Sus scrofa YARS1, Tyrosine--tRNA ligase

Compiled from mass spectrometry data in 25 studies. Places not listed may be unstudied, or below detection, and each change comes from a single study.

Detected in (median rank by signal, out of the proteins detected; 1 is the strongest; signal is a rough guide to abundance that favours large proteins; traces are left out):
pancreas  #420 of 6500 (2 studies, 240 to 590)
endometrium  #390 of 5100 (1 study)
pancreatic ductal organoids  #630 of 8300 (1 study)
IPEC-J2 cells  #330 of 2000 (1 study)
caudate nucleus  #530 of 5100 (1 study)
anterior pituitary cells  #690 of 6400 (1 study)
IPEC-J2 cells (Sus scrofa with Salmonella enterica)  #400 of 2100 (1 study)
cerebral cortex  #640 of 4600 (1 study)
airway leukocytes  #550 of 2400 (1 study)
lung  #800 of 4200 (2 studies, 460 to 1100)
liver  #810 of 3700 (2 studies, 590 to 1000)
lung  #780 of 2800 (2 studies, 520 to 1000)
lung upper lobe  #810 of 2900 (1 study)
pituitary gland  #1200 of 6400 (1 study)
lung lower lobe  #850 of 3200 (1 study)
jejunum (Sus scrofa domesticus with Porcine epidemic diarrhea virus)  #570 of 1300 (1 study)
jejunum  #640 of 1300 (1 study)
artery  #810 of 2100 (1 study)
longissimus dorsi muscle  #1400 of 5100 (1 study)
skeletal muscle  #1100 of 3000 (1 study)
kidney  #1200 of 3300 (1 study)
oocytes  #1100 of 1700 (1 study)
fermented sausage (Sus scrofa with Lactococcus lactis)  #1200 of 1900 (1 study)
breast  #1500 of 2200 (1 study)
granulosa cells  #2000 of 3100 (1 study)
heart left ventricle  #2100 of 3500 (1 study)

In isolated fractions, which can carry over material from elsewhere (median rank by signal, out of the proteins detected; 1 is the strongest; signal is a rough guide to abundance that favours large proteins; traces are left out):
gastric parietal cells, tubulovesicles  #640 of 2400 (1 study)